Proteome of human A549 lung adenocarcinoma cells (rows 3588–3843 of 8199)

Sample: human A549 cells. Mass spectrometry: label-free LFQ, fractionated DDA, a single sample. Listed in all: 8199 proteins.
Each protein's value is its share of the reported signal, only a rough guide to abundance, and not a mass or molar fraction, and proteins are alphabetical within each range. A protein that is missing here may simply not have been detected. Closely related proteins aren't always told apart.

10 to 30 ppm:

| gene | accession | description |
| --- | --- | --- |
| ABCB7 | O75027 | Iron-sulfur clusters transporter ABCB7, mitochondrial |
| ABCG2 | Q9UNQ0 | Broad substrate specificity ATP-binding cassette transporter ABCG2 |
| ACOX3 | O15254 | Peroxisomal acyl-coenzyme A oxidase 3 |
| ACSF3 | Q4G176 | Malonate--CoA ligase ACSF3, mitochondrial |
| ACSS1 | Q9NUB1 | Acetyl-coenzyme A synthetase 2-like, mitochondrial |
| ACYP1 | P07311 | Acylphosphatase-1 |
| AKT1S1 | Q96B36 | Proline-rich AKT1 substrate 1 |
| ALG2 | Q9H553 | Alpha-1,3/1,6-mannosyltransferase ALG2 |
| AP2S1 | P53680 | AP-2 complex subunit sigma |
| APPL2 | Q8NEU8 | DCC-interacting protein 13-beta |
| ARAP1 | Q96P48 | Arf-GAP with Rho-GAP domain, ANK repeat and PH domain-containing protein 1 |
| ARFIP2 | P53365 | Arfaptin-2 |
| ARHGEF12 | Q9NZN5 | Rho guanine nucleotide exchange factor 12 |
| ARL2BP | Q9Y2Y0 | ADP-ribosylation factor-like protein 2-binding protein |
| ARMCX3 | Q9UH62 | Armadillo repeat-containing X-linked protein 3 |
| ARRB2 | P32121 | Beta-arrestin-2 |
| AS3MT | Q9HBK9 | Arsenite methyltransferase |
| ASAP1 | Q9ULH1 | Arf-GAP with SH3 domain, ANK repeat and PH domain-containing protein 1 |
| ASAP2 | O43150 | Arf-GAP with SH3 domain, ANK repeat and PH domain-containing protein 2 |
| ASB9 | Q96DX5 | Ankyrin repeat and SOCS box protein 9 |
| ASCC2 | Q9H1I8 | Activating signal cointegrator 1 complex subunit 2 |
| ATG2B | Q96BY7 | Autophagy-related protein 2 homolog B |
| ATP2C1 | P98194 | Calcium-transporting ATPase type 2C member 1 |
| ATP6V1D | Q9Y5K8 | V-type proton ATPase subunit D |
| BABAM2 | Q9NXR7 | BRISC and BRCA1-A complex member 2 |
| BET1 | O15155 | BET1 homolog |
| BLM | P54132 | RecQ-like DNA helicase BLM |
| BNIP1 | Q12981 | Vesicle transport protein SEC20 |
| BRD8 | B5MCW3 | Bromodomain-containing protein 8 |
| C2CD5 | Q86YS7 | C2 domain-containing protein 5 |
| CA8 | P35219 | Carbonic anhydrase-related protein |
| CARD19 | Q96LW7 | Caspase recruitment domain-containing protein 19 |
| CASP6 | P55212 | Caspase-6 |
| CCDC12 | Q8WUD4 | Coiled-coil domain-containing protein 12 |
| CCDC137 | Q6PK04 | Coiled-coil domain-containing protein 137 |
| CD46 | P15529 | Membrane cofactor protein |
| CD47 | Q08722 | Leukocyte surface antigen CD47 |
| CDK9 | P50750 | Cyclin-dependent kinase 9 |
| CEBPB | P17676 | CCAAT/enhancer-binding protein beta |
| CENPB | P07199 | Major centromere autoantigen B |
| CEP290 | O15078 | Centrosomal protein of 290 kDa |
| CHMP1B | Q7LBR1 | Charged multivesicular body protein 1b |
| CHMP6 | Q96FZ7 | Charged multivesicular body protein 6 |
| CHTF18 | Q8WVB6 | Chromosome transmission fidelity protein 18 homolog |
| CIC | I3L2J0 | Protein capicua homolog |
| CNNM3 | Q8NE01 | Metal transporter CNNM3 |
| COA4 | Q9NYJ1 | Cytochrome c oxidase assembly factor 4 homolog, mitochondrial |
| COIL | P38432 | Coilin |
| COMMD9 | Q9P000 | COMM domain-containing protein 9 |
| COPS7B | Q9H9Q2 | COP9 signalosome complex subunit 7b |
| COX17 | Q14061 | Cytochrome c oxidase copper chaperone |
| CPNE2 | Q96FN4 | Copine-2 |
| CREBBP | Q92793 | CREB-binding protein |
| CRLF3 | Q8IUI8 | Cytokine receptor-like factor 3 |
| CTTNBP2NL | Q9P2B4 | CTTNBP2 N-terminal-like protein |
| CUTC | Q9NTM9 | Copper homeostasis protein cutC homolog |
| CWC22 | Q9HCG8 | Pre-mRNA-splicing factor CWC22 homolog |
| CXADR | P78310 | Coxsackievirus and adenovirus receptor |
| DBR1 | Q9UK59 | Lariat debranching enzyme |
| DBT | P11182 | Lipoamide acyltransferase component of branched-chain alpha-keto acid dehydrogenase complex, mitochondrial |
| DCP1A | Q9NPI6 | mRNA-decapping enzyme 1A |
| DDT3 | A0A0F7RQT4 | D-dopachrome tautomerase 3 |
| DEGS1 | O15121 | Sphingolipid delta(4)-desaturase DES1 |
| DERL2 | Q9GZP9 | Derlin-2 |
| DHRS3 | O75911 | Short-chain dehydrogenase/reductase 3 |
| DMAP1 | Q9NPF5 | DNA methyltransferase 1-associated protein 1 |
| DNAJC11 | Q9NVH1 | DnaJ homolog subfamily C member 11 |
| DNAJC5 | Q9H3Z4 | DnaJ homolog subfamily C member 5 |
| DOHH | Q9BU89 | Deoxyhypusine hydroxylase |
| DVL2 | O14641 | Segment polarity protein dishevelled homolog DVL-2 |
| ECD | O95905 | Protein ecdysoneless homolog |
| EDC3 | Q96F86 | Enhancer of mRNA-decapping protein 3 |
| EIF4E2 | O60573 | Eukaryotic translation initiation factor 4E type 2 |
| EMC4 | Q5J8M3 | ER membrane protein complex subunit 4 |
| EML3 | Q32P44 | Echinoderm microtubule-associated protein-like 3 |
| ENOPH1 | Q9UHY7 | Enolase-phosphatase E1 |
| F11R | Q9Y624 | Junctional adhesion molecule A |
| FAM177A1 | Q8N128 | Protein FAM177A1 |
| FAM234A | Q9H0X4 | Protein FAM234A |
| FANCD2 | Q9BXW9 | Fanconi anemia group D2 protein |
| FCHO2 | Q0JRZ9 | F-BAR domain only protein 2 |
| FNDC3A | Q9Y2H6 | Fibronectin type-III domain-containing protein 3A |
| FOXRED1 | Q96CU9 | FAD-dependent oxidoreductase domain-containing protein 1 |
| FXN | Q16595 | Frataxin, mitochondrial |
| FZD6 | O60353 | Frizzled-6 |
| GALNT10 | Q86SR1 | Polypeptide N-acetylgalactosaminyltransferase 10 |
| GATC | O43716 | Glutamyl-tRNA(Gln) amidotransferase subunit C, mitochondrial |
| GDAP1 | Q8TB36 | Ganglioside-induced differentiation-associated protein 1 |
| GEMIN2 | O14893 | Gem-associated protein 2 |
| GEMIN6 | Q8WXD5 | Gem-associated protein 6 |
| GET4 | Q7L5D6 | Golgi to ER traffic protein 4 homolog |
| GFPT2 | O94808 | Glutamine--fructose-6-phosphate aminotransferase [isomerizing] 2 |
| GGA3 | Q9NZ52 | ADP-ribosylation factor-binding protein GGA3 |
| GID8 | Q9NWU2 | Glucose-induced degradation protein 8 homolog |
| GPATCH8 | Q9UKJ3 | G patch domain-containing protein 8 |
| GPX1 | P07203 | Glutathione peroxidase 1 |
| GSTZ1 | A0A0A0MR33 | Maleylacetoacetate isomerase |
| GUK1 | Q16774 | Guanylate kinase |
| GULP1 | Q9UBP9 | PTB domain-containing engulfment adapter protein 1 |
| H6PD | O95479 | GDH/6PGL endoplasmic bifunctional protein |
| HARS2 | P49590 | Histidine--tRNA ligase, mitochondrial |
| HDGFL3 | Q9Y3E1 | Hepatoma-derived growth factor-related protein 3 |
| HECTD3 | Q5T447 | E3 ubiquitin-protein ligase HECTD3 |
| HMGA2 | P52926 | High mobility group protein HMGI-C |
| HS2ST1 | Q7LGA3 | Heparan sulfate 2-O-sulfotransferase 1 |
| HSBP1 | O75506 | Heat shock factor-binding protein 1 |
| HSP90AB2P | Q58FF8 | Putative heat shock protein HSP 90-beta 2 |
| HSPA13 | P48723 | Heat shock 70 kDa protein 13 |
| HSPG2 | P98160 | Basement membrane-specific heparan sulfate proteoglycan core protein |
| IGSF3 | O75054 | Immunoglobulin superfamily member 3 |
| INTS14 | Q96SY0 | Integrator complex subunit 14 |
| IRF2BPL | Q9H1B7 | Probable E3 ubiquitin-protein ligase IRF2BPL |
| IRS2 | Q9Y4H2 | Insulin receptor substrate 2 |
| ISCU | Q9H1K1 | Iron-sulfur cluster assembly enzyme ISCU |
| ISOC2 | Q96AB3 | Isochorismatase domain-containing protein 2 |
| ITPK1 | Q13572 | Inositol-tetrakisphosphate 1-kinase |
| JAGN1 | Q8N5M9 | Protein jagunal homolog 1 |
| JAK1 | P23458 | Tyrosine-protein kinase JAK1 |
| KAT7 | O95251 | Histone acetyltransferase KAT7 |
| KDM5C | P41229 | Lysine-specific demethylase 5C |
| KIF1C | O43896 | Kinesin-like protein KIF1C |
| KIF2C | Q99661 | Kinesin-like protein KIF2C |
| KIF3B | O15066 | Kinesin-like protein KIF3B |
| LGALSL | Q3ZCW2 | Galectin-related protein |
| LRRC8A | Q8IWT6 | Volume-regulated anion channel subunit LRRC8A |
| LRWD1 | Q9UFC0 | Leucine-rich repeat and WD repeat-containing protein 1 |
| LYN | Q6NUK7 | Non-specific protein-tyrosine kinase |
| MAIP1 | Q8WWC4 | m-AAA protease-interacting protein 1, mitochondrial |
| MAP4K5 | Q9Y4K4 | Mitogen-activated protein kinase kinase kinase kinase 5 |
| MAPKAPK2 | P49137 | MAP kinase-activated protein kinase 2 |
| MAPRE3 | Q9UPY8 | Microtubule-associated protein RP/EB family member 3 |
| MARCHF5 | Q9NX47 | E3 ubiquitin-protein ligase MARCHF5 |
| MCCC1 | Q96RQ3 | Methylcrotonoyl-CoA carboxylase subunit alpha, mitochondrial |
| MICAL3 | Q7RTP6 | [F-actin]-monooxygenase MICAL3 |
| MIF4GD | A9UHW6 | MIF4G domain-containing protein |
| MKRN2 | Q9H000 | E3 ubiquitin-protein ligase makorin-2 |
| MRC2 | Q9UBG0 | C-type mannose receptor 2 |
| MRM1 | Q6IN84 | rRNA methyltransferase 1, mitochondrial |
| MRM3 | Q9HC36 | rRNA methyltransferase 3, mitochondrial |
| MRPS11 | P82912 | Small ribosomal subunit protein uS11m |
| MSRA | Q9UJ68 | Mitochondrial peptide methionine sulfoxide reductase |
| MSTO1 | Q9BUK6 | Protein misato homolog 1 |
| MT-ND5 | P03915 | NADH-ubiquinone oxidoreductase chain 5 |
| MTIF2 | P46199 | Translation initiation factor IF-2, mitochondrial |
| NACC1 | Q96RE7 | Nucleus accumbens-associated protein 1 |
| NECAP2 | Q9NVZ3 | Adaptin ear-binding coat-associated protein 2 |
| NEK7 | Q8TDX7 | Serine/threonine-protein kinase Nek7 |
| NIPSNAP3A | Q9UFN0 | Protein NipSnap homolog 3A |
| NME3 | Q13232 | Nucleoside diphosphate kinase 3 |
| NOA1 | Q8NC60 | Nitric oxide-associated protein 1 |
| NSD2 | O96028 | Histone-lysine N-methyltransferase NSD2 |
| NSMCE3 | Q96MG7 | Non-structural maintenance of chromosomes element 3 homolog |
| NUMBL | Q9Y6R0 | Numb-like protein |
| ORC2 | Q13416 | Origin recognition complex subunit 2 |
| ORM2 | P19652 | Alpha-1-acid glycoprotein 2 |
| OTULIN | Q96BN8 | Ubiquitin thioesterase otulin |
| PAAF1 | Q9BRP4 | Proteasomal ATPase-associated factor 1 |
| PALS1 | Q8N3R9 | Protein PALS1 |
| PANK4 | Q9NVE7 | 4'-phosphopantetheine phosphatase |
| PCYT2 | Q99447 | Ethanolamine-phosphate cytidylyltransferase |
| PEF1 | Q9UBV8 | Peflin |
| PEX5 | P50542 | Peroxisomal targeting signal 1 receptor |
| PGM5 | Q15124 | Phosphoglucomutase-like protein 5 |
| PHKB | Q93100 | Phosphorylase b kinase regulatory subunit beta |
| PIP4K2B | P78356 | Phosphatidylinositol 5-phosphate 4-kinase type-2 beta |
| PITHD1 | Q9GZP4 | PITH domain-containing protein 1 |
| PKD1 | P98161 | Polycystin-1 |
| PLBD2 | Q8NHP8 | Putative phospholipase B-like 2 |
| PNO1 | Q9NRX1 | RNA-binding protein PNO1 |
| POLR2J/POLR2J2/POLR2J3 | P52435 | DNA-directed RNA polymerase II subunit RPB11-a |
| POLR2M | Q6EEV4 | DNA-directed RNA polymerase II subunit GRINL1A, isoforms 4/5 |
| POLR3A | O14802 | DNA-directed RNA polymerase III subunit RPC1 |
| PPIP5K2 | O43314 | Inositol hexakisphosphate and diphosphoinositol-pentakisphosphate kinase 2 |
| PPP6C | O00743 | Serine/threonine-protein phosphatase 6 catalytic subunit |
| PRCC | Q92733 | Proline-rich protein PRCC |
| PSMG2 | Q969U7 | Proteasome assembly chaperone 2 |
| PTPRK | Q86WJ2 | Protein-tyrosine-phosphatase |
| PURA | Q00577 | Transcriptional activator protein Pur-alpha |
| PURB | Q96QR8 | Transcriptional regulator protein Pur-beta |
| RABEP1 | Q15276 | Rab GTPase-binding effector protein 1 |
| RAP1GAP | P47736 | Rap1 GTPase-activating protein 1 |
| RASSF2 | P50749 | Ras association domain-containing protein 2 |
| RBBP5 | Q15291 | Retinoblastoma-binding protein 5 |
| RBL1 | P28749 | Retinoblastoma-like protein 1 |
| RDH13 | Q8NBN7 | Retinol dehydrogenase 13 |
| RNF114 | Q9Y508 | E3 ubiquitin-protein ligase RNF114 |
| RNF181 | Q9P0P0 | E3 ubiquitin-protein ligase RNF181 |
| RNF2 | Q99496 | E3 ubiquitin-protein ligase RING2 |
| RPF1 | Q9H9Y2 | Ribosome production factor 1 |
| RPL22L1 | Q6P5R6 | Ribosomal protein eL22-like |
| RPP40 | O75818 | Ribonuclease P protein subunit p40 |
| RPTOR | Q8N122 | Regulatory-associated protein of mTOR |
| RWDD1 | Q9H446 | RWD domain-containing protein 1 |
| SDAD1 | Q9NVU7 | Protein SDA1 homolog |
| SHOC2 | Q9UQ13 | Leucine-rich repeat protein SHOC-2 |
| SIRT1 | Q96EB6 | NAD-dependent protein deacetylase sirtuin-1 |
| SLC1A4 | P43007 | Neutral amino acid transporter A |
| SLC30A1 | Q9Y6M5 | Proton-coupled zinc antiporter SLC30A1 |
| SLC35B2 | Q8TB61 | Adenosine 3'-phospho 5'-phosphosulfate transporter 1 |
| SLX9 | Q9NSI2 | Ribosome biogenesis protein SLX9 homolog |
| SMG9 | Q9H0W8 | Nonsense-mediated mRNA decay factor SMG9 |
| SNX15 | Q9NRS6 | Sorting nexin-15 |
| SP100 | P23497 | Nuclear autoantigen Sp-100 |
| SP3 | Q02447 | Transcription factor Sp3 |
| SPOUT1 | Q5T280 | 28S rRNA (uridine-N(3))-methyltransferase |
| STK4 | Q13043 | Serine/threonine-protein kinase 4 |
| STX12 | Q86Y82 | Syntaxin-12 |
| SUZ12 | Q15022 | Polycomb protein SUZ12 |
| TCP11L1 | Q9NUJ3 | T-complex protein 11-like protein 1 |
| TERF2 | Q15554 | Telomeric repeat-binding factor 2 |
| TFCP2 | Q12800 | Alpha-globin transcription factor CP2 |
| TGFB1I1 | O43294 | Transforming growth factor beta-1-induced transcript 1 protein |
| THG1L | Q9NWX6 | Probable tRNA(His) guanylyltransferase |
| TJP2 | A0A024R233 |  |
| TLE1 | Q04724 | Transducin-like enhancer protein 1 |
| TLK2 | Q86UE8 | Serine/threonine-protein kinase tousled-like 2 |
| TMCO1 | Q9UM00 | Calcium load-activated calcium channel |
| TMEM106B | Q9NUM4 | Transmembrane protein 106B |
| TMUB1 | Q9BVT8 | Transmembrane and ubiquitin-like domain-containing protein 1 |
| TOM1L2 | Q6ZVM7 | TOM1-like protein 2 |
| TOR3A | Q9H497 | Torsin-3A |
| TRAPPC12 | Q8WVT3 | Trafficking protein particle complex subunit 12 |
| TRAPPC8 | Q9Y2L5 | Trafficking protein particle complex subunit 8 |
| TRIM32 | Q13049 | E3 ubiquitin-protein ligase TRIM32 |
| TRIM65 | Q6PJ69 | E3 ubiquitin-protein ligase TRIM65 |
| TSSC4 | Q9Y5U2 | U5 small nuclear ribonucleoprotein TSSC4 |
| TTC4 | O95801 | Tetratricopeptide repeat protein 4 |
| TTC5 | Q8N0Z6 | Tetratricopeptide repeat protein 5 |
| TTN | Q8WZ42 | Titin |
| TUT7 | Q5VYS8 | Terminal uridylyltransferase 7 |
| TXN2 | Q99757 | Thioredoxin, mitochondrial |
| UBE2G1 | P62253 | Ubiquitin-conjugating enzyme E2 G1 |
| UEVLD | Q8IX04 | Ubiquitin-conjugating enzyme E2 variant 3 |
| UFSP2 | Q9NUQ7 | Ufm1-specific protease 2 |
| UNC119B | A6NIH7 | Protein unc-119 homolog B |
| UNG | P13051 | Uracil-DNA glycosylase |
| URM1 | Q9BTM9 | Ubiquitin-related modifier 1 |
| USP3 | Q9Y6I4 | Ubiquitin carboxyl-terminal hydrolase 3 |
| USP48 | Q86UV5 | Ubiquitin carboxyl-terminal hydrolase 48 |
| UTP11 | Q9Y3A2 | Probable U3 small nucleolar RNA-associated protein 11 |
| VAMP8 | Q9BV40 | Vesicle-associated membrane protein 8 |
| VPS16 | Q9H269 | Vacuolar protein sorting-associated protein 16 homolog |
| VPS37A | Q8NEZ2 | Vacuolar protein sorting-associated protein 37A |
| VPS53 | Q5VIR6 | Vacuolar protein sorting-associated protein 53 homolog |
| WASHC3 | Q9Y3C0 | WASH complex subunit 3 |
| WDR62 | O43379 | WD repeat-containing protein 62 |
| WIZ | M0QXA7 | WIZ zinc finger |
| WRNIP1 | Q96S55 | ATPase WRNIP1 |
| XPR1 | Q9UBH6 | Solute carrier family 53 member 1 |
| YTHDC1 | Q96MU7 | YTH domain-containing protein 1 |
| ZDHHC5 | Q9C0B5 | Palmitoyltransferase ZDHHC5 |
| ZFHX3 | Q15911 | Zinc finger homeobox protein 3 |
| ZFP91 | Q96JP5 | E3 ubiquitin-protein ligase ZFP91 |
| ZFYVE16 | Q7Z3T8 | Zinc finger FYVE domain-containing protein 16 |
| ZNF622 | Q969S3 | Cytoplasmic 60S subunit biogenesis factor ZNF622 |
| ZNFX1 | Q9P2E3 | NFX1-type zinc finger-containing protein 1 |